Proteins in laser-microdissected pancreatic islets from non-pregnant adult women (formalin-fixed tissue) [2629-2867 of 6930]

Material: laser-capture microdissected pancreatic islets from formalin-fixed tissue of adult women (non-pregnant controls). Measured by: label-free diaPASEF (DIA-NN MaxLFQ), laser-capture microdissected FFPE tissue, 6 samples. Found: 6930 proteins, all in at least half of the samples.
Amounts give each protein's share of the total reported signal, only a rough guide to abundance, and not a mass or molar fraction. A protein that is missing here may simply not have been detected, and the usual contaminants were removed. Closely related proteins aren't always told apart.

gene name	description	amount (ppm)	detected in
PPIE	Peptidyl-prolyl cis-trans isomerase E	54	6/6
PFDN5	Prefoldin subunit 5	54	6/6
GOLM1	Golgi membrane protein 1	54	6/6
WDR48	WD repeat-containing protein 48	54	6/6
SLC38A10	Solute carrier family 38 member 10	54	6/6
DIP2B	Disco-interacting protein 2 homolog B	54	6/6
AACS	Acetoacetyl-CoA synthetase	54	6/6
DHRS1	Dehydrogenase/reductase SDR family member 1	54	6/6
VPS28	Vacuolar protein sorting-associated protein 28 homolog	54	6/6
ABLIM1	Actin-binding LIM protein 1	54	6/6
NMNAT3	Nicotinamide/nicotinic acid mononucleotide adenylyltransferase 3	54	6/6
DAP3	Small ribosomal subunit protein mS29	54	6/6
ERP27	Endoplasmic reticulum resident protein 27	54	6/6
LSM2	U6 snRNA-associated Sm-like protein LSm2	54	6/6
GGT1	Glutathione hydrolase 1 proenzyme	54	4/6
CORO1A	Coronin-1A	54	6/6
RAB22A	Ras-related protein Rab-22A	54	6/6
CHCHD2P9/CHCHD2	Putative coiled-coil-helix-coiled-coil-helix domain-containing protein CHCHD2P9, mitochondrial	54	6/6
LZIC	Protein LZIC	54	6/6
DNAJB2	DnaJ homolog subfamily B member 2	54	6/6
WASH6P	WAS protein family homolog 6	54	6/6
CYTH2	Cytohesin-2	54	6/6
GAPVD1	GTPase-activating protein and VPS9 domain-containing protein 1	54	6/6
PPP6R2	Serine/threonine-protein phosphatase 6 regulatory subunit 2	54	6/6
NSDHL	Sterol-4-alpha-carboxylate 3-dehydrogenase, decarboxylating	54	6/6
RASA4	Ras GTPase-activating protein 4	54	6/6
NAT10	RNA cytidine acetyltransferase	54	6/6
LUC7L3	Luc7-like protein 3	54	6/6
SORBS3	Vinexin	54	6/6
PRPSAP1	Phosphoribosyl pyrophosphate synthase-associated protein 1	54	6/6
USP47	Ubiquitin carboxyl-terminal hydrolase 47	54	6/6
EXOC4	Exocyst complex component 4	54	6/6
PHKB	Phosphorylase b kinase regulatory subunit beta	54	6/6
GLIPR2	Golgi-associated plant pathogenesis-related protein 1	54	6/6
HRAS	GTPase HRas	54	6/6
ERG28	Ergosterol biosynthetic protein 28 homolog	54	6/6
FAHD1	Oxaloacetate tautomerase FAHD1, mitochondrial	54	6/6
MPO	Myeloperoxidase	54	5/6
FBLN7	Fibulin-7	54	6/6
EIF2A	Eukaryotic translation initiation factor 2A	54	6/6
MROH1	Maestro heat-like repeat-containing protein family member 1	54	6/6
CHKB	Choline/ethanolamine kinase	53	6/6
NCK1	SH2/SH3 adapter protein NCK1	53	6/6
DNAJB1	DnaJ homolog subfamily B member 1	53	6/6
PURB	Transcriptional regulator protein Pur-beta	53	6/6
TSFM	Elongation factor Ts, mitochondrial	53	6/6
METTL26	Methyltransferase-like 26	53	6/6
MAN1C1	Mannosyl-oligosaccharide 1,2-alpha-mannosidase IC	53	6/6
SNTB1	Beta-1-syntrophin	53	6/6
COBL	Protein cordon-bleu	53	6/6
HGD	Homogentisate 1,2-dioxygenase	53	6/6
HAAO	3-hydroxyanthranilate 3,4-dioxygenase	53	6/6
CCNK	Cyclin-K	53	6/6
AGO2	Protein argonaute-2	53	6/6
PECAM1	Platelet endothelial cell adhesion molecule	53	6/6
NEK7	Serine/threonine-protein kinase Nek7	53	6/6
EXOC6B	Exocyst complex component 6B	53	6/6
MPC2	Mitochondrial pyruvate carrier 2	53	6/6
CTSC	Dipeptidyl peptidase 1	53	6/6
VWF	von Willebrand factor	53	6/6
VPS16	Vacuolar protein sorting-associated protein 16 homolog	53	6/6
DST	Dystonin	53	6/6
PTRH2	Peptidyl-tRNA hydrolase 2, mitochondrial	53	6/6
PCBD2	Pterin-4-alpha-carbinolamine dehydratase 2	53	6/6
NUP153	Nuclear pore complex protein Nup153	53	6/6
ARL6IP1	ADP-ribosylation factor-like protein 6-interacting protein 1	53	6/6
NBEA	Neurobeachin	53	6/6
MFAP1	Microfibrillar-associated protein 1	53	6/6
SMARCA2	SWI/SNF-related matrix-associated actin-dependent regulator of chromatin subfamily A member 2	53	6/6
ROGDI	Protein rogdi homolog	53	6/6
LSM14A	Protein LSM14 homolog A	53	6/6
ARMCX2	Armadillo repeat-containing X-linked protein 2	53	6/6
EXOSC10	Exosome complex component 10	53	6/6
CKAP5	Cytoskeleton-associated protein 5	53	6/6
FAM20B	Glycosaminoglycan xylosylkinase	53	6/6
AMDHD2	N-acetylglucosamine-6-phosphate deacetylase	52	6/6
RIDA	2-iminobutanoate/2-iminopropanoate deaminase	52	6/6
CBX1	Chromobox protein homolog 1	52	6/6
KIF2A	Kinesin-like protein KIF2A	52	6/6
PPIF	Peptidyl-prolyl cis-trans isomerase F, mitochondrial	52	6/6
FUCA2	Plasma alpha-L-fucosidase	52	6/6
STX5	Syntaxin-5	52	6/6
CRP	C-reactive protein	52	6/6
GTPBP4	GTP-binding protein 4	52	6/6
NDUFA11	NADH dehydrogenase [ubiquinone] 1 alpha subcomplex subunit 11	52	6/6
PPIH	Peptidyl-prolyl cis-trans isomerase H	52	6/6
CD81	CD81 antigen	52	6/6
SLC25A10	Mitochondrial dicarboxylate carrier	52	6/6
GOPC	Golgi-associated PDZ and coiled-coil motif-containing protein	52	6/6
PDPR	Pyruvate dehydrogenase phosphatase regulatory subunit, mitochondrial	52	6/6
UBE2R2	Ubiquitin-conjugating enzyme E2 R2	52	6/6
MRPS31	Small ribosomal subunit protein mS31	52	6/6
RBM10	RNA-binding protein 10	52	6/6
PI4KA	Phosphatidylinositol 4-kinase alpha	52	6/6
ZFPL1	Zinc finger protein-like 1	52	6/6
RAB29	Ras-related protein Rab-7L1	52	6/6
SNX18	Sorting nexin-18	52	6/6
DCAF8	DDB1- and CUL4-associated factor 8	52	6/6
MPG	DNA-3-methyladenine glycosylase	52	6/6
SART1	U4/U6.U5 tri-snRNP-associated protein 1	52	6/6
ABL2	Tyrosine-protein kinase ABL2	52	6/6
DCTD	Deoxycytidylate deaminase	52	6/6
MFF	Mitochondrial fission factor	52	6/6
VPS33B	Vacuolar protein sorting-associated protein 33B	52	6/6
MRPL53	Large ribosomal subunit protein mL53	52	6/6
ARFGEF2	Brefeldin A-inhibited guanine nucleotide-exchange protein 2	52	6/6
LZTFL1	Leucine zipper transcription factor-like protein 1	52	6/6
ALG1	Chitobiosyldiphosphodolichol beta-mannosyltransferase	52	6/6
TAPT1	Transmembrane anterior posterior transformation protein 1 homolog	52	6/6
NTMT1	N-terminal Xaa-Pro-Lys N-methyltransferase 1	52	6/6
PTPN1	Tyrosine-protein phosphatase non-receptor type 1	52	6/6
GLYR1	Cytokine-like nuclear factor N-PAC	52	6/6
TMEM230	Transmembrane protein 230	52	6/6
DPP9	Dipeptidyl peptidase 9	52	6/6
TIMM8A	Mitochondrial import inner membrane translocase subunit Tim8 A	52	6/6
TOMM22	Mitochondrial import receptor subunit TOM22 homolog	52	6/6
FERMT2	Fermitin family homolog 2	52	6/6
OXA1L	Mitochondrial inner membrane protein OXA1L	52	6/6
PON2	Serum paraoxonase/arylesterase 2	52	6/6
TRIM25	E3 ubiquitin/ISG15 ligase TRIM25	52	6/6
VAV2	Guanine nucleotide exchange factor VAV2	52	6/6
GLRX5	Glutaredoxin-related protein 5, mitochondrial	52	6/6
RANBP2	E3 SUMO-protein ligase RanBP2	52	6/6
TRAPPC8	Trafficking protein particle complex subunit 8	52	6/6
CREB1	Cyclic AMP-responsive element-binding protein 1	52	6/6
HECTD3	E3 ubiquitin-protein ligase HECTD3	51	6/6
CD2BP2	CD2 antigen cytoplasmic tail-binding protein 2	51	6/6
BCKDK	Branched-chain alpha-ketoacid dehydrogenase kinase	51	6/6
LRP1	Prolow-density lipoprotein receptor-related protein 1	51	6/6
SERPINC1	Antithrombin-III	51	6/6
SLC39A14	Metal cation symporter ZIP14	51	6/6
ATAD1	Outer mitochondrial transmembrane helix translocase	51	6/6
JAGN1	Protein jagunal homolog 1	51	6/6
UBE2O	(E3-independent) E2 ubiquitin-conjugating enzyme	51	6/6
SIPA1L3	Signal-induced proliferation-associated 1-like protein 3	51	6/6
UBE3C	Ubiquitin-protein ligase E3C	51	6/6
DOP1B	Protein DOP1B	51	6/6
PYCR1	Pyrroline-5-carboxylate reductase 1, mitochondrial	51	6/6
NOP2	28S rRNA (cytosine(4447)-C(5))-methyltransferase	51	6/6
KPNA3	Importin subunit alpha-4	51	6/6
UBE2K	Ubiquitin-conjugating enzyme E2 K	51	6/6
FAF1	FAS-associated factor 1	51	6/6
MRPL22	Large ribosomal subunit protein uL22m	51	6/6
OS9	Protein OS-9	51	6/6
TMEM147	BOS complex subunit TMEM147	51	6/6
AP1S2	AP-1 complex subunit sigma-2	51	6/6
CBX5	Chromobox protein homolog 5	51	6/6
HTRA2	Serine protease HTRA2, mitochondrial	51	6/6
BPNT2	Golgi-resident adenosine 3',5'-bisphosphate 3'-phosphatase	51	6/6
WBP11	WW domain-binding protein 11	51	6/6
TIPRL	TIP41-like protein	51	6/6
PDLIM7	PDZ and LIM domain protein 7	51	6/6
OPA3	Optic atrophy 3 protein	51	6/6
SHFL	Shiftless antiviral inhibitor of ribosomal frameshifting protein	51	6/6
YTHDF3	YTH domain-containing family protein 3	51	6/6
HPF1	Histone PARylation factor 1	51	6/6
HTT	Huntingtin	51	6/6
MRPS26	Small ribosomal subunit protein mS26	51	6/6
ARMC10	Armadillo repeat-containing protein 10	51	6/6
MEIS1	Homeobox protein Meis1	51	6/6
MAN2B1	Lysosomal alpha-mannosidase	51	6/6
RAP1GAP	Rap1 GTPase-activating protein 1	51	6/6
KGD4	Alpha-ketoglutarate dehydrogenase component 4	50	6/6
SLC27A4	Long-chain fatty acid transport protein 4	50	6/6
NES	Nestin	50	6/6
TRAPPC12	Trafficking protein particle complex subunit 12	50	6/6
BCL2L1	Bcl-2-like protein 1	50	6/6
TRIM2	Tripartite motif-containing protein 2	50	6/6
COL6A6	Collagen alpha-6(VI) chain	50	6/6
EDIL3	EGF-like repeat and discoidin I-like domain-containing protein 3	50	6/6
DMAC2L	ATP synthase subunit s, mitochondrial	50	6/6
EMC7	Endoplasmic reticulum membrane protein complex subunit 7	50	6/6
SRBD1	S1 RNA-binding domain-containing protein 1	50	6/6
MSH2	DNA mismatch repair protein Msh2	50	6/6
SURF1	Surfeit locus protein 1	50	6/6
MT-ND1	NADH-ubiquinone oxidoreductase chain 1	50	6/6
ACAT2	Acetyl-CoA acetyltransferase, cytosolic	50	6/6
TARS2	Threonine--tRNA ligase, mitochondrial	50	6/6
ACSS1	Acetyl-coenzyme A synthetase 2-like, mitochondrial	50	6/6
MRPL39	Large ribosomal subunit protein mL39	50	6/6
WDR91	WD repeat-containing protein 91	50	6/6
CHP1	Calcineurin B homologous protein 1	50	6/6
QNG1	Queuosine 5'-phosphate N-glycosylase/hydrolase	50	6/6
FAM114A1	Protein NOXP20	50	6/6
CAV1	Caveolin-1	50	6/6
EML1	Echinoderm microtubule-associated protein-like 1	50	6/6
CRELD1	Protein disulfide isomerase CRELD1	50	6/6
ARGLU1	Arginine and glutamate-rich protein 1	50	6/6
ALOX5	Polyunsaturated fatty acid 5-lipoxygenase	50	6/6
LMBRD2	G-protein coupled receptor-associated protein LMBRD2	50	6/6
PICK1	PRKCA-binding protein	50	6/6
HSD17B7	3-keto-steroid reductase/17-beta-hydroxysteroid dehydrogenase 7	50	6/6
TM7SF2	Delta(14)-sterol reductase TM7SF2	50	6/6
RBKS	Ribokinase	50	6/6
NFYC	Nuclear transcription factor Y subunit gamma	50	6/6
MRPL3	Large ribosomal subunit protein uL3m	49	6/6
UFSP2	Ufm1-specific protease 2	49	6/6
CDKN1C	Cyclin-dependent kinase inhibitor 1C	49	6/6
FIBP	Acidic fibroblast growth factor intracellular-binding protein	49	6/6
COMMD3	COMM domain-containing protein 3	49	6/6
ARFGAP1	ADP-ribosylation factor GTPase-activating protein 1	49	6/6
RNASEH2C	Ribonuclease H2 subunit C	49	6/6
DNASE2	Deoxyribonuclease-2-alpha	49	6/6
CDK11B	Cyclin-dependent kinase 11B	49	6/6
IGKV3-15	Immunoglobulin kappa variable 3-15	49	6/6
NCBP1	Nuclear cap-binding protein subunit 1	49	6/6
CAND2	Cullin-associated NEDD8-dissociated protein 2	49	6/6
TMLHE	Trimethyllysine dioxygenase, mitochondrial	49	6/6
SCFD2	Sec1 family domain-containing protein 2	49	6/6
MIOS	GATOR2 complex protein MIOS	49	6/6
UBLCP1	Ubiquitin-like domain-containing CTD phosphatase 1	49	6/6
RAE1	mRNA export factor RAE1	49	6/6
NCALD	Neurocalcin-delta	49	6/6
ACTL6A	Actin-like protein 6A	49	6/6
CFI	Complement factor I	49	6/6
XRN1	5'-3' exoribonuclease 1	49	6/6
ITIH5	Inter-alpha-trypsin inhibitor heavy chain H5	49	6/6
GIGYF2	GRB10-interacting GYF protein 2	49	6/6
PPP6R3	Serine/threonine-protein phosphatase 6 regulatory subunit 3	49	6/6
CDKN2C	Cyclin-dependent kinase 4 inhibitor C	49	6/6
WDR54	WD repeat-containing protein 54	49	6/6
RFT1	Man(5)GlcNAc(2)-PP-dolichol translocation protein RFT1	49	6/6
SMARCB1	SWI/SNF-related matrix-associated actin-dependent regulator of chromatin subfamily B member 1	49	6/6
ATP2B4	Plasma membrane calcium-transporting ATPase 4	49	6/6
SLC8A2	Sodium/calcium exchanger 2	49	6/6
WASHC4	WASH complex subunit 4	49	6/6
EIF1B/EIF1	Eukaryotic translation initiation factor 1b	49	6/6
YES1	Tyrosine-protein kinase Yes	49	6/6
HOOK1	Protein Hook homolog 1	49	6/6
CHMP7	Charged multivesicular body protein 7	49	6/6
DENND4C	DENN domain-containing protein 4C	49	6/6
SNRPC	U1 small nuclear ribonucleoprotein C	49	6/6
GOLPH3L	Golgi phosphoprotein 3-like	49	6/6
STX8	Syntaxin-8	49	6/6
OSTF1	Osteoclast-stimulating factor 1	49	6/6
VPS33A	Vacuolar protein sorting-associated protein 33A	49	6/6
CLPTM1L	Lipid scramblase CLPTM1L	49	6/6
CARS2	Probable cysteine--tRNA ligase, mitochondrial	49	6/6
DNAJC7	DnaJ homolog subfamily C member 7	49	6/6